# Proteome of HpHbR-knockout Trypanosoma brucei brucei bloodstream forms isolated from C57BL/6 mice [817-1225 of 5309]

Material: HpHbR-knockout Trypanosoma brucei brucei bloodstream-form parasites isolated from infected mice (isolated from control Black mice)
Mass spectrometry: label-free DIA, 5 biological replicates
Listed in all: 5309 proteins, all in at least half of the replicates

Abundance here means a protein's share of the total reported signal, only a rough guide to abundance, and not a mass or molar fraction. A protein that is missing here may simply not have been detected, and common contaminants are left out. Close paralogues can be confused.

Rank	Symbol	Protein	Organism	Abundance (%)
817	Tb927.6.4440	RNA-binding protein 42 (RNA-binding motif protein 42)		0.017
818	Tb927.10.8060	SET domain protein 8		0.017
819	Tb927.4.2110	protein phosphatase 2C, putative		0.017
820	Tb927.2.5660	adenylate kinase, putative		0.017
821	Tb927.11.5300	Kinesin-13 3, putative		0.017
822	Tb927.4.5020	DNA-directed RNA polymerase II subunit RPB1		0.017
823	Tb927.10.11760	pumilio/PUF RNA binding protein 6		0.016
824	Tb927.11.14200	ubiquitin-conjugating enzyme CDC34		0.016
825	Tb927.11.10820	Casein kinase II subunit beta, putative		0.016
826	ATP5F1A	ATP synthase F(1) complex subunit alpha, mitochondrial	Mus musculus	0.016
827	Tb927.10.10010	mRNA turnover protein 4 homolog, putative		0.016
828	Tb927.8.2290	hypothetical protein, conserved		0.016
829	Tb927.3.5370	hypothetical protein, conserved		0.016
830	Tb927.10.4940	Nuclear Dbf2-related kinase		0.016
831	Tb927.6.4740	importin-alpha re-exporter protein, putative, cellular apoptosis susceptibility protein, putative		0.016
832	Tb927.11.10200	hypothetical protein, conserved		0.016
833	Tb927.8.5250	coatomer delta subunit, putative, delta-COP, putative, delta-coat protein, putative		0.016
834	Tb927.7.5700	peripherally associated ATOM36		0.016
835	Tb927.10.14530	19S proteasome non-atpase subunit 8		0.016
836	Tb927.9.5440	actin, putative		0.016
837	Tb11.v5.0275	major vault protein, putative		0.016
838	Tb927.4.5310	Repressor of differentiation kinase 2		0.016
839	Tb927.4.1890	hypothetical protein, conserved		0.016
840	Tb10.v4.0040	mRNA capping methyltransferase, putative, chrX additional, unordered contigs		0.016
841	Tb927.11.1370	Dithiol glutaredoxin 1		0.016
842	Tb927.10.790	vesicle-associated membrane protein, putative		0.016
843	Tb11.v5.0594	retrotransposon hot spot (RHS) protein, putative		0.016
844	Tb927.11.10800	microtubule inner protein MC10		0.016
845	Tb927.5.1930	signal peptidase subunit, putative		0.016
846	Alb	Albumin	Mus musculus	0.016
847	Tb927.9.1780	sec1 family transport protein, putative		0.016
848	Tb927.5.1660	pyruvate dehydrogenase phosphatase, putative		0.016
849	Tb927.10.1430	hypothetical protein, conserved		0.016
850	Tb927.10.5670	N-acetyltransferase subunit Nat1, putative		0.016
851	Tb927.10.14770	Associated kinase of Tb14-3-3		0.016
852	Tb927.4.3480	hypothetical protein		0.016
853	Tb927.5.1360	nucleoside 2-deoxyribosyltransferase		0.016
854	Tb927.6.2460	ubiquitin fusion degradation protein 2, putative, ubiquitin conjugation factor E4 B, putative		0.016
855	Tb927.11.16740	chaperone protein DnaJ, putative		0.016
856	Tb927.6.3630	Sphingosine-1-phosphate lyase		0.016
857	Tb927.11.16030	proteasome regulatory non-ATP-ase subunit 7		0.016
858	Tb927.11.1020	ribokinase, putative		0.016
859	Tb927.2.5850	small nuclear ribonucleoprotein SmD2		0.016
860	Tb927.11.11550	DNA topoisomerase II alpha, putative		0.016
861	Tb927.4.660	dynein axonemal intermediate chain 7-like, putative		0.016
862	Tb927.3.5580	tryptophanyl-tRNA synthetase		0.016
863	Tb927.8.900	splicing factor TSR1		0.016
864	Tb927.10.10320	dynein light chain Tctex-type, putative		0.015
865	Tb927.8.2930	ER degradation-enhancing alpha-mannosidase-like protein 3, putative		0.015
866	Tb927.10.11590	nicotinate phosphoribosyltransferase, putative		0.015
867	Tb927.10.220	60S ribosomal protein L37a, putative		0.015
868	Tb927.8.4810	prohibitin 1		0.015
869	Tb927.9.11940	replication factor A protein 3, putative		0.015
870	Tb927.10.840	Flagellum attachment zone protein 6		0.015
871	Tb927.3.5430	hypothetical protein, conserved		0.015
872	Tb927.11.8770	ATP-dependent RNA helicase FAL1, putative		0.015
873	Tb927.6.1990	hypothetical protein, conserved		0.015
874	Tb927.10.1490	MKT1-like protein		0.015
875	Tb927.3.1900	conserved protein, unknown function		0.015
876	Tb927.7.2980	Nitroreductase family, putative		0.015
877	Tb927.11.6390	START domain containing protein, putative		0.015
878	Tb927.6.2790	L-threonine 3-dehydrogenase		0.015
879	Tb927.11.14140	ethanolamine-phosphate cytidylyltransferase		0.015
880	TTC29	Tetratricopeptide repeat protein 29	Trypanosoma brucei	0.015
881	Tb927.6.2720	calcium-binding protein, putative		0.015
882	Tb927.9.9630	TPR repeat/Tetratricopeptide repeat, putative		0.015
883	Tb927.8.7410	calreticulin, putative		0.015
884	Tb05.5K5.40	hypothetical protein, conserved		0.015
885	Tb927.4.380	WD domain, G-beta repeat, putative		0.015
886	Tb927.11.6170	protein transport protein SEC31, putative		0.015
887	Tb927.8.1200	vacuolar-type Ca2+-ATPase 2		0.015
888	Tb927.9.14080	vesicle-associated membrane protein, putative		0.015
889	Tb927.11.11210	paraflagellar rod component, putative		0.015
890	Tb927.8.2070	Present in the outer mitochondrial membrane proteome 39-1		0.015
891	Tb927.10.11310	intraflagellar transport protein 57/55		0.015
892	Tb927.11.13270	hypothetical protein, conserved		0.015
893	Tb927.3.4880	nucleosome assembly protein (NAP), putative		0.015
894	Tb927.10.7920	hypothetical protein, conserved		0.015
895	Tb927.8.3100	coronin, putative		0.015
896	Tb927.10.13360	Elongation factor Tu, mitochondrial		0.015
897	Tb927.11.5140	ubiquitin carboxyl-terminal hydrolase, putative		0.015
898	Tb927.11.2300	eukaryotic peptide chain release factor subunit 1, putative		0.015
899	Tb927.4.1220	leucine-rich repeat protein (LRRP), putative		0.015
900	Tb927.2.2120	Serine/threonine-protein kinase NEK22, putative		0.015
901	Tb927.11.14750	PSP1 C-terminal conserved region, putative		0.015
902	Tb927.10.8000	EF-hand domain pair, putative		0.014
903	Tb927.8.3840	hypothetical protein, conserved		0.014
904	Tb927.3.3820	hypothetical protein, conserved		0.014
905	Tb927.8.5230	peptidyl-prolyl cis-trans isomerase, putative		0.014
906	Tb927.11.6070	hypothetical protein, conserved		0.014
907	Tb927.9.7720	predicted tetratricopeptide repeat protein		0.014
908	Tb927.10.2620	CS domain containing protein, putative		0.014
909	Tb927.4.590	ER membrane protein complex subunit 1		0.014
910	Tb927.8.1710	protein phosphatase 2A, regulatory subunit B, putative, phosphotyrosyl phosphate activator protein, putative		0.014
911	Tb927.8.2200	terbinafine resistance locus protein (yip1), putative		0.014
912	Tb927.11.10990	methylthioribose-1-phosphate isomerase, putative		0.014
913	Tb927.5.2270	Component of motile flagella 44		0.014
914	Tb927.7.940	glucosidase II beta subunit, putative, protein kinase C substrate protein, heavy chain, putative		0.014
915	Tb927.9.7180	adenosine monophosphate deaminase, putative, AMP deaminase, putative		0.014
916	Tb927.11.11140	hypothetical protein		0.014
917	Tb927.1.4050	ser/thr protein phosphatase, putative	Trypanosoma brucei	0.014
918	Tb11.v5.0624	retrotransposon hot spot protein (PHS), putative		0.014
919	Tb927.3.720	zinc finger protein 3		0.014
920	Tb927.9.7320	expression site-associated gene 11 (ESAG11) protein, putative		0.014
921	Tb927.4.3810	DNA-directed RNA polymerase II subunit 2, putative		0.014
922	Tb927.5.3800	glutamine hydrolysing (not ammonia-dependent) carbomoyl phosphate synthase, putative		0.014
923	Tb927.8.2630	kinesin-C		0.014
924	Tb927.11.8260	carbonic anhydrase-like protein		0.014
925	Tb927.9.12480	dynein light chain type 1, putative		0.014
926	Tb927.10.12590	WD40 repeat-containing protein		0.014
927	Tb927.10.14470	intraflagellar transport protein 140		0.014
928	Tb927.7.5660	Outer dynein arm docking complex protein 2, putative		0.014
929	Tb927.8.6440	RNA-binding protein, putative		0.014
930	Tb927.4.3320	uracil phosphoribosyltransferase, putative		0.014
931	Tb927.6.5040	ribosomal protein L15, putative		0.014
932	Tb927.11.4130	ubiquitin-like protein, putative		0.014
933	Tb927.11.5820	Inhibitor of apoptosis-promoting Bax1, putative		0.014
934	Tb927.3.3330	heat shock protein 20, putative		0.014
935	Tb927.8.1570	Uncharacterised protein family (UPF0172), putative		0.014
936	Tb927.3.3300	Flagellum attachment zone protein 19		0.014
937	Tb927.11.3280	Kinesin-13 5, putative		0.014
938	Tb927.8.570	proteasome regulatory non-ATP-ase subunit 10		0.014
939	Tb927.11.630	RNA polymerase I second largest subunit		0.014
940	Tb927.7.6290	kinesin, putative		0.014
941	Tb927.9.12820	dynein light chain 2		0.014
942	Tb927.8.730	nucleolar RNA-binding protein, putative		0.014
943	Tb927.11.15230	cytosolic coat protein, putative		0.014
944	Tb927.9.12300	replication factor C, subunit 3, putative		0.014
945	Tb927.8.6720	hypothetical protein, conserved		0.014
946	Tb11.v5.0612	MYND finger, putative		0.014
947	Tb927.8.4610	Ras-related protein RabX1		0.014
948	Tb927.10.1040	serine peptidase, Clan SC, Family S10		0.014
949	Tb11.0330	Cornifin (SPRR) family, putative	Trypanosoma brucei	0.014
950	Tb927.10.7740	protein transport protein SEC23		0.014
951	Tb927.11.13920	kinesin-II 85 Kd subunit, putative		0.013
952	Tb927.11.3660	dynein light chain Tctex-type, putative		0.013
953	Tb927.11.9470	ADP-ribosylation factor GTPase activating protein, putative		0.013
954	Tb927.7.1330	hypothetical protein, conserved		0.013
955	Tb927.11.16540	Roadblock/LC7 domain containing protein, putative		0.013
956	Tb927.6.640	ApaH-like phosphatase ALPH1		0.013
957	Tb927.9.10690	Protein of unknown function (DUF2009), putative		0.013
958	Tb927.11.11590	Eukaryotic translation initiation factor 3 subunit E		0.013
959	Tb927.1.3300	Myotubularin-related protein, putative	Trypanosoma brucei	0.013
960	Tb927.9.7650	ADP-ribosylation factor, putative		0.013
961	Tb927.8.2550	mitochondrial DNA primase		0.013
962	Tb927.1.2120	Calpain-like protein CALP1.3	Trypanosoma brucei	0.013
963	Tb927.10.14570	kinesin motor domain containing protein, putative		0.013
964	Tb927.4.4370	hypothetical protein, conserved		0.013
965	Tb927.11.14280	septum formation protein MAF homologue, putative		0.013
966	Tb927.2.4060	Dynein intermediate chain 138		0.013
967	Tb927.7.1420	hypothetical protein, conserved		0.013
968	Tb927.9.1750	Fibronectin type III domain containing protein, putative		0.013
969	Tb11.v5.0169	EF-hand domain pair, putative		0.013
970	Tb927.7.920	Inner arm dynein 5-1		0.013
971	Tb927.8.6920	hypothetical protein, conserved		0.013
972	Tb927.10.8780	AAA domain containing protein, putative		0.013
973	Tb927.3.980	hypothetical protein, conserved		0.013
974	Tb927.3.860	Acyl carrier protein, mitochondrial		0.013
975	Tb927.8.3770	Mitogen-activated protein kinase 10, putative		0.013
976	Tb927.11.7710	Gp63-1 surface protease homolog, putative		0.013
977	Tb927.7.5160	deoxyuridine triphosphatase		0.013
978	Tb927.6.3100	Intraflagellar transport complex B protein 46 C terminal, putative		0.013
979	Tb927.11.16670	zinc finger protein, MYND-type, putative		0.013
980	Tb927.7.7250	Ankyrin repeats (3 copies), putative		0.013
981	Tb927.10.3500	splicing factor u2af 65 kda subunit		0.013
982	Tb927.11.9890	signal recognition particle receptor alpha subunit, putative		0.013
983	Tb927.9.15090	cytosolic coat protein, putative		0.013
984	Tb927.11.9880	Protein of unknown function (DUF2009), putative		0.013
985	Tb927.10.2560	mitochondrial malate dehydrogenase		0.013
986	Tb927.6.3890	replication factor C, subunit 2, putative		0.013
987	Tb927.8.5140	diacylglycerol kinase, putative		0.013
988	Tb927.6.4520	Tumour suppressor, Mitostatin, putative		0.013
989	Tb927.7.1120	glutathione peroxidase-like protein 1, trypanothione/tryparedoxin dependent peroxidase 1, cytosolic		0.013
990	Tb927.6.2740	pyridoxal kinase		0.013
991	Tb927.3.1740	hypothetical protein, conserved		0.013
992	Tb927.10.9650	Nucleoporin NUP152		0.013
993	Tb927.11.11680	2-oxoglutarate dehydrogenase E2 component, putative		0.013
994	Tb927.10.2470	Cleft lip and palate transmembrane protein 1 (CLPTM1), putative		0.013
995	Tb927.7.2390	Tripartite attachment complex protein 102		0.013
996	Tb927.11.14590	G5-interacting protein		0.013
997	Tb927.6.3150	Hydin		0.013
998	Tb927.3.4630	UDP-glucose:glycoprotein glucosyltransferase, putative		0.013
999	Tb927.10.6630	ATP-dependent RNA helicase DBP2A, putative		0.013
1000	Pzp	Pregnancy zone protein	Mus musculus	0.013
1001	Tb11.0350	Uncharacterized protein	Trypanosoma brucei	0.013
1002	Tb927.8.990	RNA-binding protein 33 (RNA-binding motif protein 33)		0.013
1003	Tb927.5.960	atpase family aaa domain-containing protein 1		0.013
1004	Tb927.8.5940	hypothetical protein, conserved		0.013
1005	Tb927.8.7860	receptor-type adenylate cyclase GRESAG 4, putative		0.013
1006	Tb927.7.2300	Nucleoporin NUP132		0.013
1007	Tb927.9.11480	Enriched in surface-labeled proteome protein 9		0.013
1008	Tb927.6.4950	Protein mago nashi homolog		0.013
1009	Tb927.11.13520	hypothetical protein, conserved		0.013
1010	Tb927.9.8350	Flagellum attachment zone protein 27		0.013
1011	Tb927.2.5270	dynein heavy chain, putative		0.013
1012	Tb927.11.900	isocitrate dehydrogenase, putative		0.013
1013	Tb927.9.14240	Nucleoporin NUP82		0.013
1014	Tb927.10.5380	intraflagellar transport protein 122		0.013
1015	Tb927.11.16890	Tetratricopeptide-like helical domain containing protein		0.012
1016	Tb927.2.4850	Phosducin, putative		0.012
1017	Tb927.4.4190	C2 domain containing protein, putative		0.012
1018	Tb927.11.1070	glycosomal transporter (GAT3), putative		0.012
1019	Tb927.10.2290	chaperone protein DnaJ, putative		0.012
1020	Tb927.6.4800	tetratricopeptide repeat, putative		0.012
1021	Tb927.4.1850	signal recognition particle subunit SRP68, putative		0.012
1022	Tb927.11.10690	hypothetical protein, conserved		0.012
1023	Tb927.9.9840	lipoic acid containing carrier protein, putative		0.012
1024	Tb927.10.210	GPI transamidase component GAA1		0.012
1025	Tb927.7.6440	vesicle transport v-SNARE protein, putative		0.012
1026	Tb927.4.3890	ATP-dependent RNA helicase, putative		0.012
1027	Tb927.2.3880	heterogeneous nuclear ribonucleoproteins F/H homologue		0.012
1028	Tb927.1.3260	Uncharacterized protein	Trypanosoma brucei	0.012
1029	Tb927.10.3210	delta-1-pyrroline-5-carboxylate dehydrogenase, putative		0.012
1030	Tb927.8.8120	hypothetical protein, conserved		0.012
1031	Tb927.5.2770	SET domain protein 15		0.012
1032	Tb927.11.1820	translation initiation factor eIF2B delta subunit, putative		0.012
1033	Tb927.11.10560	eukaryotic translation initiation factor 4 gamma 4		0.012
1034	Tb927.10.9910	PSP1 C-terminal conserved region, putative		0.012
1035	Tb927.11.10330	regulator of chromosome condensation 1-like protein		0.012
1036	Tb927.10.5350	dynein heavy chain, putative		0.012
1037	Tb927.11.3790	hypothetical protein, conserved		0.012
1038	Tb927.8.4400	Outer dynein arm docking complex protein 1, putative		0.012
1039	Tb927.5.520	stomatin-like protein, putative		0.012
1040	Tb927.2.5150	TPR-repeat protein, putative		0.012
1041	Tb927.4.1020	serine-palmitoyl-CoA transferase, putative		0.012
1042	Tb927.10.650	Component of motile flagella 17		0.012
1043	Tb927.10.5790	hypothetical protein, conserved		0.012
1044	Tb927.8.6230	microtubule inner protein MC7		0.012
1045	Tb927.2.1700	Enriched in surface-labeled proteome protein 10		0.012
1046	Tb927.6.2700	small nuclear ribonucleoprotein Sm-E		0.012
1047	Tb927.10.15360	hypothetical protein, conserved		0.012
1048	Tb927.5.2720	zinc finger protein ZPR1		0.012
1049	Tb927.11.2950	Nucleoporin NUP89		0.012
1050	Tb927.2.2970	mitochondrial carrier protein		0.012
1051	Tb927.10.9800	60S ribosomal protein L22		0.012
1052	Tb11.0845	chrXI additional, unordered contigs, dynein light chain LC8, putative	Trypanosoma brucei	0.012
1053	Tb927.5.2700	otubain cysteine peptidase, Clan CA, family C65, putative		0.012
1054	Tb927.10.7570	dihydrolipoamide acetyltransferase E2 subunit, putative		0.012
1055	Tb927.11.4360	Protein of unknown function (DUF1014), putative		0.012
1056	Tb927.10.3150	N-acetyltransferase, putative		0.012
1057	Tb927.9.9230	hypothetical protein, conserved		0.012
1058	Tb927.9.12070	hypothetical protein, conserved		0.012
1059	Tb927.11.4920	microtubule inner protein MC5		0.012
1060	Tb927.6.620	hypothetical protein, conserved		0.012
1061	Tb927.10.6870	short-chain dehydrogenase, putative		0.012
1062	Tb927.3.2900	eukaryotic translation initiation factor 2 subunit alpha		0.012
1063	Tb927.9.5890	solanesyl-diphosphate synthase, putative		0.012
1064	Tb927.5.550	V-type proton ATPase subunit D, putative		0.012
1065	Tb927.2.4130	enoyl-CoA hydratase/Enoyl-CoA isomerase/3-hydroxyacyl-CoA dehydrogenase, putative		0.012
1066	Tb927.5.1680	hypothetical protein, conserved		0.012
1067	Tb927.9.9100	hypothetical protein, conserved		0.012
1068	Tb927.11.14100	Double RNA-binding domain containing protein 4		0.012
1069	Tb927.2.3800	RNA-editing substrate binding complex protein RESC2		0.012
1070	Tb927.11.16810	dynein light intermediate chain D1bLIC, putative		0.012
1071	Tb927.2.5800	sedoheptulose-1,7-bisphosphatase		0.012
1072	Tb927.11.5040	leucine-rich repeat protein (LRRP), putative		0.012
1073	Tb927.9.13320	hypothetical protein, conserved		0.012
1074	Tb927.11.5400	signal recognition particle 54 kDa		0.012
1075	Tb927.3.2490	Kinesin-like protein PH1		0.012
1076	Tb927.9.5410	microtubule inner protein MC14		0.012
1077	Tb927.11.14360	mitochondrial carrier protein		0.012
1078	Tb927.11.10510	ubiquinone biosynthesis methyltransferase, putative		0.012
1079	Tb927.11.2520	UDP-n-acetylglucosamine pyrophosphorylase		0.012
1080	Tb927.10.6440	phosphomannomutase		0.012
1081	Tb927.9.7000	methyltransferase domain containing protein, putative		0.012
1082	Tb927.10.7350	hypothetical protein, conserved		0.012
1083	Tb927.7.6590	hypothetical protein, conserved		0.012
1084	Tb927.11.14210	cysteine peptidase, putative		0.012
1085	Tb927.11.2270	inner dynein arm I1 intermediate chain, axonemal		0.012
1086	Tb927.1.4180	leucine-rich repeat protein (LRRP), putative	Trypanosoma brucei	0.012
1087	Tb927.9.13520	Importin 1		0.012
1088	XAC1	PBP1-interacting protein XAC1	Trypanosoma brucei	0.011
1089	Tb927.11.11770	Eukaryotic translation initiation factor 4E-3		0.011
1090	Tb927.11.3970	hypothetical protein, conserved		0.011
1091	Tb927.7.5480	dihydrofolate reductase-thymidylate synthase		0.011
1092	Tb927.5.3830	Dihydroorotate dehydrogenase (fumarate)	Trypanosoma brucei	0.011
1093	Tb927.5.310	invariant surface glycoprotein, putative		0.011
1094	Tb927.3.1790	pyruvate dehydrogenase E1 beta subunit, putative		0.011
1095	Tb927.10.15520	signal recognition particle protein, putative		0.011
1096	Tb927.10.15000	hypothetical protein, conserved		0.011
1097	Tb927.10.8720	CCR4-NOT transcription complex subunit 10, putative		0.011
1098	Tb927.9.14430	Casein kinase II		0.011
1099	Tb927.11.7940	calmodulin, putative		0.011
1100	Tb927.11.2490	Unc104-like kinesin, putative		0.011
1101	Tb927.4.1610	Tripartite attachment complex 40		0.011
1102	Tb11.v5.0165	kinesin, putative		0.011
1103	Tb927.11.2370	mRNA export factor MEX67		0.011
1104	Tb927.2.4580			0.011
1105	Tb927.8.1790	hypothetical protein, conserved		0.011
1106	Tb927.6.2280	prefoldin subunit, putative		0.011
1107	Tb927.2.4930	esterase, putative		0.011
1108	Tb11.v5.0162	proteasome beta 6 subunit		0.011
1109	Tb927.7.5570	cell cycle associated protein MOB1-A		0.011
1110	Tb927.11.5680	dynein light chain 1, axonemal		0.011
1111	Tb927.8.4870	Component of motile flagella 6		0.011
1112	Tb927.8.2540	3-ketoacyl-CoA thiolase		0.011
1113	Tb927.10.15400	kinesin, putative		0.011
1114	Tb927.4.470	snoRNP protein GAR1, putative		0.011
1115	Tb927.6.1730	hypothetical protein, conserved		0.011
1116	Tb927.7.3880	Basal body protein		0.011
1117	Tb927.4.2600	SUMO-interacting motif-containing protein		0.011
1118	Tb927.7.1310	cilia- and flagella-associated protein 61, putative		0.011
1119	Tb927.10.6780	vacuolar protein sorting-associated protein 45, putative		0.011
1120	Tb927.11.5440	NADP-dependent malic enzyme, cytosolic		0.011
1121	Tb927.4.4910	3,2-trans-enoyl-CoA isomerase, mitochondrial precursor, putative		0.011
1122	Tb927.11.2730	UDP-galactose 4-epimerase		0.011
1123	Tb927.11.9440	Component of motile flagella 63		0.011
1124	Tb927.7.1100	hypothetical protein, conserved		0.011
1125	Tb927.3.4160	XPC-binding domain/UBA/TS-N domain containing protein, putative		0.011
1126	Tb927.6.2130	nuclear movement protein, putative		0.011
1127	Tb927.10.13290	ethanolamine phosphotransferase (EPT)		0.011
1128	Tb927.3.5310	paraflagellar rod protein		0.011
1129	Tb11.v5.0639	hypothetical protein, conserved		0.011
1130	Tb927.8.4580	Basal body protein		0.011
1131	Tb927.8.3060	cytosolic leucyl aminopeptidase, putative, metallo-peptidase, Clan MF, Family M17		0.011
1132	Tb927.11.10780	Voltage-dependent anion channel, putative		0.011
1133	Tb927.8.1080	centrin-2		0.011
1134	Tb927.11.7150	NGG1 interacting factor 3-like		0.011
1135	Tb927.10.6840	hypothetical protein, conserved		0.011
1136	Tb927.6.1500	alkyl-dihydroxyacetone phosphate synthase		0.011
1137	Tb927.7.470	Enriched in surface-labeled proteome protein 14		0.011
1138	Tb927.9.14070	short-chain dehydrogenase, putative		0.011
1139	Tb927.10.15440	hypothetical protein, conserved		0.011
1140	Tb927.8.4460	Domain of Unknown Function (DUF1042), putative		0.011
1141	Tb11.v5.0256	proteasome beta 3 subunit, putative		0.011
1142	Tb927.6.4180	FUN14 family, putative		0.011
1143	Tb11.v5.0710	Gp63-1 surface protease homolog, putative		0.011
1144	Tb927.11.800	prefoldin subunit, putative		0.011
1145	Tb927.6.840	Flagellum attachment zone protein 29		0.011
1146	Tb11.1240	methionine aminopeptidase, type I, putative		0.011
1147	Tb927.7.6980	Mono-functional DNA-alkylating methyl methanesulfonate N-term/CPSF A subunit region, putative		0.011
1148	Tb927.11.4570	Ras-related protein Rab5B		0.011
1149	Tb927.8.6330	WD domain, G-beta repeat/PFU (PLAA family ubiquitin binding), putative		0.011
1150	Tb927.10.8630	Sucrase/ferredoxin-like, putative		0.011
1151	Tb927.9.1340	Myosin-like protein 2		0.011
1152	Tb11.v5.0246	eukaryotic translation initiation factor 6, putative		0.011
1153	Tb11.v5.0218	hypothetical protein, conserved		0.011
1154	Tb927.8.1210	hypothetical protein, conserved		0.01
1155	Tb927.10.180	ATP synthase F1 subunit gamma protein, putative		0.01
1156	Tb927.11.4290	40S ribosomal protein S12		0.01
1157	Tb927.8.1560	hypothetical protein, conserved		0.01
1158	Tb927.3.1210	protein transport protein Sec24		0.01
1159	Tb927.7.5560	glucosamine-fructose-6-phosphate aminotransferase, putative		0.01
1160	Tb927.1.1500	conserved protein, unknown function	Trypanosoma brucei	0.01
1161	Tb927.11.12230	ATP-dependent protease ATPase subunit HslU2		0.01
1162	Tb927.8.5330	tyrosyl/methionyl-tRNA synthetase, putative		0.01
1163	Tb927.6.2090	phosphoinositide-specific phospholipase C-like		0.01
1164	Tb927.2.5240	pre-mRNA splicing factor 19		0.01
1165	Tb927.10.2880	Voltage-dependent calcium channel subunit, putative		0.01
1166	Tb927.11.1960	leucine-rich repeat protein (LRRP), putative		0.01
1167	Tb927.2.4540	Small nuclear ribonucleoprotein-associated protein B (snRNP-B) (Sm protein B) (Sm-B) (SmB), putative		0.01
1168	Tb927.3.1180	hypothetical protein, conserved		0.01
1169	Tb927.9.9870	Kinesin-13 6, putative		0.01
1170	Tb927.6.5030	Component of motile flagella protein 46		0.01
1171	Tb927.4.600	Alpha/beta hydrolase family, putative		0.01
1172	Tb927.8.4640	cAMP response protein 9		0.01
1173	Tb927.4.430	proteasome beta 7 subunit		0.01
1174	Tb927.11.11480	Trichohyalin, putative		0.01
1175	Tb927.7.1910	pyridoxal phosphate containing glycine decarboxylase, putative		0.01
1176	Tb11.v5.0171	5'-3' exonuclease XRNA, putative		0.01
1177	Tb927.7.4440	NAD dependent epimerase/dehydratase family, putative		0.01
1178	Tb927.11.2380	phosphoglycerate kinase, putative		0.01
1179	Tb927.11.13130	membrane-bound acid phosphatase 1 precursor		0.01
1180	Tb927.11.5230	hypothetical protein, conserved		0.01
1181	Tb927.3.1350	U3 small nucleolar RNA-associated protein 4, putative		0.01
1182	Tb927.11.15150	1-acyl-sn-glycerol-3-phosphate acyltransferase, putative		0.01
1183	Tb927.1.5000	Uncharacterized protein	Trypanosoma brucei	0.01
1184	ELO1	Fatty acid elongase 1	Trypanosoma brucei	0.01
1185	Tb927.9.8810	hypothetical protein, conserved		0.01
1186	Tb927.10.7110	Myo-inositol 1-phosphate synthase		0.01
1187	Tb927.8.5600	transaldolase, putative		0.01
1188	Tb927.10.14320	Flagellum attachment zone protein 9		0.01
1189	Tb927.8.1840	Sec7 domain containing protein, putative		0.01
1190	Tb927.11.16080	Soluble NSF attachment protein, SNAP, putative		0.01
1191	Tb927.4.3370	hypothetical protein, conserved		0.01
1192	Tb927.11.250	ubiquitin carboxyl-terminal hydrolase, putative		0.01
1193	Tb927.2.4330	paraflagellar rod protein 5, putative		0.01
1194	Tb927.9.11050	4E-interacting protein, putative		0.01
1195	Tb927.4.3350	Carnosine N-methyltransferase, putative		0.01
1196	Tb927.4.1340	Cleavage and polyadenylation specificity factor subunit		0.01
1197	Tb11.v5.0626	protein kinase, putative		0.01
1198	HslU1	ATP-dependent protease ATPase subunit HslU1	Trypanosoma brucei	0.01
1199	Tb927.9.15050	nexin-dynein regulatory complex 4		0.01
1200	Tb927.5.2530	RNA cytidine acetyltransferase		0.01
1201	Tb927.11.3880	actin, putative		0.0099
1202	Tb927.2.4090	signal recognition particle receptor beta subunit, putative		0.0099
1203	Tb927.8.2820	hypothetical protein, conserved		0.0099
1204	Tb927.7.6610	hypothetical protein, conserved		0.0098
1205	Tb927.8.4480	hypothetical protein, conserved		0.0098
1206	Tb927.3.2050	Minicircle replication factor 172		0.0098
1207	Tb927.7.2790	Component of motile flagella 10		0.0098
1208	Tb927.11.16730	dihydrolipoyl dehydrogenase		0.0098
1209	Tb927.7.3940	mitochondrial carrier protein		0.0098
1210	Tb927.8.1440	maoC-like dehydratase, putative		0.0098
1211	Tb927.2.2490	hypothetical protein		0.0097
1212	Tb927.9.12830	hypothetical protein, conserved		0.0097
1213	Tb927.2.4810	Component of motile flagella 5		0.0097
1214	Tb927.11.15990	Nucleoporin NUP109		0.0097
1215	Tb927.6.2210	hypothetical protein, conserved		0.0097
1216	Tb927.8.3660	protein transport protein SEC23		0.0097
1217	Tb927.4.3560	protein phoshatase 1, putative		0.0097
1218	Tb927.8.2000	cyclophilin, putative		0.0097
1219	Tb927.11.1710	guide RNA-binding protein of 21 kDa		0.0097
1220	Tb927.3.1080	Present in the outer mitochondrial membrane proteome 23		0.0096
1221	Tb927.11.8380	NADPH--cytochrome P450 reductase, putative		0.0096
1222	Tb927.2.4520	hypothetical protein, conserved		0.0096
1223	Tb927.10.7060	Nucleoporin NUP96		0.0096
1224	Tb927.6.1290	hypothetical protein, conserved		0.0096
1225	Tb927.11.6740	pumilio/PUF RNA binding protein 10, putative		0.0096